## Kidney cortex metabolites in TRACK transgenic versus wild-type mice on a control diet

TRACK mice carry a transgene that expresses a mutant HIF-1α in the proximal tubule. The mutations prevent its oxygen-dependent breakdown, so hypoxia-response genes, including glycolytic enzymes, stay switched on. The mice model early clear cell renal carcinoma. Here, kidney cortex from TRACK and wild-type males on a vitamin A-sufficient diet was compared after 24 weeks.

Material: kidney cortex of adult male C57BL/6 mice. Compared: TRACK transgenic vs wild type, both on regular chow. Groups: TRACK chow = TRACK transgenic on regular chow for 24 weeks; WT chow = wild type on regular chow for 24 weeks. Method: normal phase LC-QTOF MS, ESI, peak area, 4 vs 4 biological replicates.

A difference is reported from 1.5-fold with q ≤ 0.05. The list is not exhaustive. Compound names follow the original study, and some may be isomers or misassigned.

Of 278 compounds tested, 12 were higher and 10 lower in “TRACK chow” than in “WT chow”.

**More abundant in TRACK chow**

| metabolite | factor |
| --- | --- |
| Dihydroxyacetone phosphate | 4.8x |
| Glyceraldehyde 3-phosphate | 4.8x |
| 2-Aminoadipic acid | 4.4x |
| Homovanillic acid | 4.2x |
| Glutathione | 3.9x |
| Ophthalmic acid | 3.6x |
| Raffinose | 3.4x |
| Hypotaurine | 2.5x |
| 3-Hydroxy-3-methylglutaric acid | 2.3x |
| N-Acetylglutamic acid | 2.2x |
| N-Acetylaspartic acid | 1.9x |
| Guanidinosuccinic acid | 1.9x |

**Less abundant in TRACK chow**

| compound | factor |
| --- | --- |
| Ricinoleic acid | 6.9x |
| N-Carbamoylaspartic acid | 5.4x |
| Pyroglutamic acid | 4.5x |
| Phosphoenolpyruvic acid | 4x |
| Sedoheptulose 7-phosphate | 3.5x |
| 2-Phosphoglyceric acid | 3x |
| 3-Phosphoglyceric acid | 3x |
| Glucose | 2.9x |
| S-Adenosylhomocysteine | 2.3x |
| EPA | 2.2x |

Upper glycolytic intermediates (dihydroxyacetone phosphate and glyceraldehyde 3-phosphate) are higher in TRACK kidneys, while 3- and 2-phosphoglycerate, phosphoenolpyruvate and glucose are lower. This is a split within glycolysis consistent with HIF-driven reprogramming. Glutathione and ophthalmic acid, both products of the γ-glutamylcysteine pathway, are also raised.